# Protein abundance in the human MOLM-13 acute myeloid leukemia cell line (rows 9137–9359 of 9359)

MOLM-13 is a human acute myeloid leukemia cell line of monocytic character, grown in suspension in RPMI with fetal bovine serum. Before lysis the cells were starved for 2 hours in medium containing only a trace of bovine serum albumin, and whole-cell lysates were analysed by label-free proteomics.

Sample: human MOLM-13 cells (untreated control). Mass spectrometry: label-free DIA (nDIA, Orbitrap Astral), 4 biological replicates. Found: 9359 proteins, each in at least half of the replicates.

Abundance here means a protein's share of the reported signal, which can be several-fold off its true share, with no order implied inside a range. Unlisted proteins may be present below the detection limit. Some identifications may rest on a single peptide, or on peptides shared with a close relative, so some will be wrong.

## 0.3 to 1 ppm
* ABHD2, Monoacylglycerol lipase ABHD2 [P08910]
* ACOT2, Acyl-coenzyme A thioesterase 2, mitochondrial [P49753]
* ACVR1, Activin receptor type-1 [Q04771]
* AMER1, APC membrane recruitment protein 1 [Q5JTC6]
* ANGEL1, Protein angel homolog 1 [Q9UNK9]
* ARL4A, ADP-ribosylation factor-like protein 4A [P40617]
* ASPHD2, Aspartate beta-hydroxylase domain-containing protein 2 [Q6ICH7]
* ATP8B3, Phospholipid-transporting ATPase IK [O60423]
* AXIN1, Axin-1 [O15169]
* BAIAP2L1, BAR/IMD domain-containing adapter protein 2-like 1 [Q9UHR4]
* BCL2L2, Bcl-2-like protein 2 [Q92843]
* BEX1, Protein BEX1 [Q9HBH7]
* BFAR, Bifunctional apoptosis regulator [Q9NZS9]
* BTBD7, BTB/POZ domain-containing protein 7 [Q9P203]
* BTBD8, BTB/POZ domain-containing protein 8 [Q5XKL5]
* BTG2, Protein BTG2 [P78543]
* C12orf60, Uncharacterized protein C12orf60 [Q5U649]
* C18orf32, UPF0729 protein C18orf32 [Q8TCD1]
* C2CD2, C2 domain-containing protein 2 [Q9Y426]
* C3AR1, C3a anaphylatoxin chemotactic receptor [Q16581]
* CACNA1E, Voltage-dependent R-type calcium channel subunit alpha-1E [Q15878]
* CARD14, Caspase recruitment domain-containing protein 14 [Q9BXL6]
* CBFA2T2, Protein CBFA2T2 [O43439]
* CCL15, C-C motif chemokine 15 [Q16663]
* CCNF, Cyclin-F [P41002]
* CCNI, Cyclin-I [Q14094]
* CCSAP, Centriole, cilia and spindle-associated protein [Q6IQ19]
* CDCA4, Cell division cycle-associated protein 4 [Q9BXL8]
* CEP68, Centrosomal protein of 68 kDa [Q76N32]
* CLEC18B/CLEC18C, C-type lectin domain family 18 member B [Q6UXF7]
* COL2A1, Collagen alpha-1(II) chain [P02458]
* COL9A2, Collagen alpha-2(IX) chain [Q14055]
* CR1, Complement receptor type 1 [P17927]
* CSRP3, Cysteine and glycine-rich protein 3 [P50461]
* CXCR3, C-X-C chemokine receptor type 3 [P49682]
* CYP4F11, Cytochrome P450 4F11 [Q9HBI6]
* CYP4F2, Cytochrome P450 4F2 [P78329]
* DACT3, Dapper homolog 3 [Q96B18]
* DDI1, Protein DDI1 homolog 1 [Q8WTU0]
* DISC1, Disrupted in schizophrenia 1 protein [Q9NRI5]
* DOC2A, Double C2-like domain-containing protein alpha [Q14183]
* EEF2KMT, Protein-lysine N-methyltransferase EEF2KMT [Q96G04]
* EGR1, Early growth response protein 1 [P18146]
* ERCC6L2, DNA excision repair protein ERCC-6-like 2 [Q5T890]
* EXO5, Exonuclease V [Q9H790]
* FAM219B, Protein FAM219B [Q5XKK7]
* FAM50B, Protein FAM50B [Q9Y247]
* FAM53B, Protein FAM53B [Q14153]
* FCAR, Immunoglobulin alpha Fc receptor [P24071]
* FGD2, FYVE, RhoGEF and PH domain-containing protein 2 [Q7Z6J4]
* FRMD3, FERM domain-containing protein 3 [A2A2Y4]
* FZD3, Frizzled-3 [Q9NPG1]
* GAS2L3, GAS2-like protein 3 [Q86XJ1]
* GIMAP6, GTPase IMAP family member 6 [Q6P9H5]
* GNB5, Guanine nucleotide-binding protein subunit beta-5 [O14775]
* GRAMD2B, GRAM domain-containing protein 2B [Q96HH9]
* HAPLN3, Hyaluronan and proteoglycan link protein 3 [Q96S86]
* HILPDA, Hypoxia-inducible lipid droplet-associated protein [Q9Y5L2]
* HINFP, Histone H4 transcription factor [Q9BQA5]
* HIPK2, Homeodomain-interacting protein kinase 2 [Q9H2X6]
* HMGN3, High mobility group nucleosome-binding domain-containing protein 3 [Q15651]
* ICAM5, Intercellular adhesion molecule 5 [Q9UMF0]
* IFFO1, Non-homologous end joining factor IFFO1 [Q0D2I5]
* IFT43, Intraflagellar transport protein 43 homolog [Q96FT9]
* IMMP1L, Mitochondrial inner membrane protease subunit 1 [Q96LU5]
* INVS, Inversin [Q9Y283]
* KATNIP, Katanin-interacting protein [O60303]
* KCTD13, BTB/POZ domain-containing adapter for CUL3-mediated RhoA degradation protein 1 [Q8WZ19]
* KCTD2, BTB/POZ domain-containing protein KCTD2 [Q14681]
* KIF24, Kinesin-like protein KIF24 [Q5T7B8]
* KLHL13, Kelch-like protein 13 [Q9P2N7]
* KLHL2, Kelch-like protein 2 [O95198]
* KLHL24, Kelch-like protein 24 [Q6TFL4]
* KLHL28, Kelch-like protein 28 [Q9NXS3]
* LBHD1, LBH domain-containing protein 1 [Q9BQE6]
* LCORL, Ligand-dependent nuclear receptor corepressor-like protein [Q8N3X6]
* LRCH2, Leucine-rich repeat and calponin homology domain-containing protein 2 [Q5VUJ6]
* LRP12, Low-density lipoprotein receptor-related protein 12 [Q9Y561]
* MAN1C1, Mannosyl-oligosaccharide 1,2-alpha-mannosidase IC [Q9NR34]
* MBD6, Methyl-CpG-binding domain protein 6 [Q96DN6]
* MBLAC1, Metallo-beta-lactamase domain-containing protein 1 [A4D2B0]
* MEIOB, Meiosis-specific with OB domain-containing protein [Q8N635]
* MFAP4, Microfibril-associated glycoprotein 4 [P55083]
* MSANTD7, Myb/SANT-like DNA-binding domain-containing protein 7 [A0A1W2PQ72]
* MT1X, Metallothionein-1X [P80297]
* MTLN, Mitoregulin [Q8NCU8]
* MX2, Interferon-induced GTP-binding protein Mx2 [P20592]
* MXD1, Max dimerization protein 1 [Q05195]
* NAIF1, Nuclear apoptosis-inducing factor 1 [Q69YI7]
* NKD2, Protein naked cuticle homolog 2 [Q969F2]
* NMB, Neuromedin-B [P08949]
* NOD1, Nucleotide-binding oligomerization domain-containing protein 1 [Q9Y239]
* NXF2, Nuclear RNA export factor 2 [Q9GZY0]
* OAZ1, Ornithine decarboxylase antizyme 1 [P54368]
* OGG1, N-glycosylase/DNA lyase [O15527]
* OLFM4, Olfactomedin-4 [Q6UX06]
* ORAI2, Protein orai-2 [Q96SN7]
* PAK3, Serine/threonine-protein kinase PAK 3 [O75914]
* PAPLN, Papilin [O95428]
* PCDH9, Protocadherin-9 [Q9HC56]
* PCNX1, Pecanex-like protein 1 [Q96RV3]
* PHLDB3, Pleckstrin homology-like domain family B member 3 [Q6NSJ2]
* PLEKHH3, Pleckstrin homology domain-containing family H member 3 [Q7Z736]
* PLEKHO1, Pleckstrin homology domain-containing family O member 1 [Q53GL0]
* PLPPR2, Phospholipid phosphatase-related protein type 2 [Q96GM1]
* POU2F2, POU domain, class 2, transcription factor 2 [P09086]
* PPARGC1B, Peroxisome proliferator-activated receptor gamma coactivator 1-beta [Q86YN6]
* PPP2R5B, Serine/threonine-protein phosphatase 2A 56 kDa regulatory subunit beta isoform [Q15173]
* PRG3, Proteoglycan 3 [Q9Y2Y8]
* PRRG4, Transmembrane gamma-carboxyglutamic acid protein 4 [Q9BZD6]
* PSTK, L-seryl-tRNA(Sec) kinase [Q8IV42]
* RAB11FIP2, Rab11 family-interacting protein 2 [Q7L804]
* RABL2B, Rab-like protein 2B [Q9UNT1]
* RASSF3, Ras association domain-containing protein 3 [Q86WH2]
* RGPD2, RANBP2-like and GRIP domain-containing protein 2 [P0DJD1]
* RGS1, Regulator of G-protein signaling 1 [Q08116]
* RNF115, E3 ubiquitin-protein ligase RNF115 [Q9Y4L5]
* RNF145, RING finger protein 145 [Q96MT1]
* RSRP1, Arginine/serine-rich protein 1 [Q9BUV0]
* RWDD2A, RWD domain-containing protein 2A [Q9UIY3]
* SCMH1, Polycomb protein SCMH1 [Q96GD3]
* SH3BP5, SH3 domain-binding protein 5 [O60239]
* SHB, SH2 domain-containing adapter protein B [Q15464]
* SIGLEC9, Sialic acid-binding Ig-like lectin 9 [Q9Y336]
* SLC35E2B, Solute carrier family 35 member E2B [P0CK96]
* SLC39A9, Zinc transporter ZIP9 [Q9NUM3]
* SLC6A13, Sodium- and chloride-dependent GABA transporter 2 [Q9NSD5]
* SMIM10, Small integral membrane protein 10 [Q96HG1]
* SMIM19, Small integral membrane protein 19 [Q96E16]
* SNAP25, Synaptosomal-associated protein 25 [P60880]
* SOX12, Transcription factor SOX-12 [O15370]
* SOX4, Transcription factor SOX-4 [Q06945]
* SPIN2B, Spindlin-2B [Q9BPZ2]
* SRPK3, SRSF protein kinase 3 [Q9UPE1]
* STRADB, STE20-related kinase adapter protein beta [Q9C0K7]
* STX2, Syntaxin-2 [P32856]
* SULT1C4, Sulfotransferase 1C4 [O75897]
* TBRG1, Transforming growth factor beta regulator 1 [Q3YBR2]
* TEDC2, Tubulin epsilon and delta complex protein 2 [Q7L2K0]
* TENT5C, Terminal nucleotidyltransferase 5C [Q5VWP2]
* TFDP2, Transcription factor Dp-2 [Q14188]
* THAP1, THAP domain-containing protein 1 [Q9NVV9]
* TMEM184B, Transmembrane protein 184B [Q9Y519]
* TOB2, Protein Tob2 [Q14106]
* TRANK1, TPR and ankyrin repeat-containing protein 1 [O15050]
* TRIM23, E3 ubiquitin-protein ligase TRIM23 [P36406]
* TRIM62, E3 ubiquitin-protein ligase TRIM62 [Q9BVG3]
* TRMO, tRNA (adenine(37)-N6)-methyltransferase [Q9BU70]
* TSHZ3, Teashirt homolog 3 [Q63HK5]
* UBE2E3, Ubiquitin-conjugating enzyme E2 E3 [Q969T4]
* UBXN2A, UBX domain-containing protein 2A [P68543]
* WTIP, Wilms tumor protein 1-interacting protein [A6NIX2]
* ZBTB37, Zinc finger and BTB domain-containing protein 37 [Q5TC79]
* ZFP1, Zinc finger protein 1 homolog [Q6P2D0]
* ZFP37, Zinc finger protein 37 homolog [Q9Y6Q3]
* ZFP90, Zinc finger protein 90 homolog [Q8TF47]
* ZFPM1, Zinc finger protein ZFPM1 [Q8IX07]
* ZNF174, Zinc finger protein 174 [Q15697]
* ZNF180, Zinc finger protein 180 [Q9UJW8]
* ZNF202, Zinc finger protein 202 [O95125]
* ZNF234, Zinc finger protein 234 [Q14588]
* ZNF273, Zinc finger protein 273 [Q14593]
* ZNF286A, Zinc finger protein 286A [Q9HBT8]
* ZNF343, Zinc finger protein 343 [Q6P1L6]
* ZNF354B, Zinc finger protein 354B [Q96LW1]
* ZNF391, Zinc finger protein 391 [Q9UJN7]
* ZNF408, Zinc finger protein 408 [Q9H9D4]
* ZNF431, Zinc finger protein 431 [Q8TF32]
* ZNF569, Zinc finger protein 569 [Q5MCW4]
* ZNF652, Zinc finger protein 652 [Q9Y2D9]
* ZNF69, Zinc finger protein 69 [Q9UC07]
* ZNF70, Zinc finger protein 70 [Q9UC06]
* ZNF700, Zinc finger protein 700 [Q9H0M5]
* ZNF707, Zinc finger protein 707 [Q96C28]
* ZNF76, Zinc finger protein 76 [P36508]
* ZNF839, Zinc finger protein 839 [A8K0R7]
* ZNF888, Zinc finger protein 888 [P0CJ79]
* ZNHIT1, Zinc finger HIT domain-containing protein 1 [O43257]
* ZSCAN31, Zinc finger and SCAN domain-containing protein 31 [Q96LW9]
* ZSWIM3, Zinc finger SWIM domain-containing protein 3 [Q96MP5]

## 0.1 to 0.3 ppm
* ABTB1, Ankyrin repeat and BTB/POZ domain-containing protein 1 [Q969K4]
* C1orf216, UPF0500 protein C1orf216 [Q8TAB5]
* E2F7, Transcription factor E2F7 [Q96AV8]
* EGLN2, Prolyl hydroxylase EGLN2 [Q96KS0]
* ELOVL2, Very long chain fatty acid elongase 2 [Q9NXB9]
* FBXW7, F-box/WD repeat-containing protein 7 [Q969H0]
* GADD45B, Growth arrest and DNA damage-inducible protein GADD45 beta [O75293]
* KIAA1328, Protein hinderin [Q86T90]
* MAT1A, S-adenosylmethionine synthase isoform type-1 [Q00266]
* MYPOP, Myb-related transcription factor, partner of profilin [Q86VE0]
* NDUFAF8, NADH dehydrogenase [ubiquinone] 1 alpha subcomplex assembly factor 8 [A1L188]
* NEIL1, Endonuclease 8-like 1 [Q96FI4]
* NPW, Neuropeptide W [Q8N729]
* OGDHL, 2-oxoglutarate dehydrogenase-like, mitochondrial [Q9ULD0]
* PAQR7, Membrane progestin receptor alpha [Q86WK9]
* PLXDC2, Plexin domain-containing protein 2 [Q6UX71]
* SFI1, Protein SFI1 homolog [A8K8P3]
* SLC2A4, Solute carrier family 2, facilitated glucose transporter member 4 [P14672]
* SPSB3, SPRY domain-containing SOCS box protein 3 [Q6PJ21]
* SS18L1, Calcium-responsive transactivator [O75177]
* SWI5, DNA repair protein SWI5 homolog [Q1ZZU3]
* TAL1, T-cell acute lymphocytic leukemia protein 1 [P17542]
* TET3, Methylcytosine dioxygenase TET3 [O43151]
* TSPAN31, Tetraspanin-31 [Q12999]
* USPL1, SUMO-specific isopeptidase USPL1 [Q5W0Q7]
* ZC3H6, Zinc finger CCCH domain-containing protein 6 [P61129]
* ZNF226, Zinc finger protein 226 [Q9NYT6]
* ZNF302, Zinc finger protein 302 [Q9NR11]
* ZNF709, Zinc finger protein 709 [Q8N972]
* ZSCAN2, Zinc finger and SCAN domain-containing protein 2 [Q7Z7L9]

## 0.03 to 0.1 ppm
* FBXO34, F-box only protein 34 [Q9NWN3]
* FCER2, Low affinity immunoglobulin epsilon Fc receptor [P06734]
* GAPT, Protein GAPT [Q8N292]
* KIF27, Kinesin-like protein KIF27 [Q86VH2]
* MT1E, Metallothionein-1E [P04732]
* PILRA, Paired immunoglobulin-like type 2 receptor alpha [Q9UKJ1]
* RNF111, E3 ubiquitin-protein ligase Arkadia [Q6ZNA4]
* USP27X, Ubiquitin carboxyl-terminal hydrolase 27 [A6NNY8]
* ZNF225, Zinc finger protein 225 [Q9UK10]
* ZNF470, Zinc finger protein 470 [Q6ECI4]
* ZNF85, Zinc finger protein 85 [Q03923]

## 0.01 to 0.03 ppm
* DNASE1, Deoxyribonuclease-1 [P24855]
* ZNF578, Zinc finger protein 578 [Q96N58]